Inorganic phosphate transporter (RHTO_06410), Rhodotorula toruloides

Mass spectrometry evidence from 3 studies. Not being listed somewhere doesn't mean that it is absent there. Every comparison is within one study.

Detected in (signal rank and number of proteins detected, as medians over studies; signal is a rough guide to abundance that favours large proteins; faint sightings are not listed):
cultured cells [#1200 of 2800 (3 studies, 590 to 1300)]

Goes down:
120 h stationary phase vs 48 h exponential phase — Rhodotorula toruloides cells grown on xylose in batch bioreactors — 1.8-fold (n=3)
168 h late stationary phase vs 48 h exponential phase — Rhodotorula toruloides cells grown on xylose in batch bioreactors — 1.8-fold (n=3)